# collagen alpha-2(V) chain isoform X1 (XP_020930354.1) in Sus scrofa

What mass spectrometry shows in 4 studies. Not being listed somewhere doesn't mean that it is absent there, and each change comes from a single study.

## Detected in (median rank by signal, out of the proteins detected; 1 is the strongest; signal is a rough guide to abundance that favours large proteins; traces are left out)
* maxillary alveolar bone; rank 100 of 430 (1 study)
* mandibular alveolar bone; rank 150 of 400 (1 study)
* skeletal muscle; rank 600 of 1800 (2 studies, 600 to 610)
* biceps femoris muscle; rank 530 of 910 (1 study)
* skeletal muscle (upper arm); rank 800 of 1600 (1 study)
* skeletal muscle (thigh); rank 900 of 1700 (1 study)

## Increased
* differentiated vs proliferating, DMD, in satellite cells isolated from skeletal muscle of 3-day-old pigs and expanded in culture: 1.5-fold (n=4)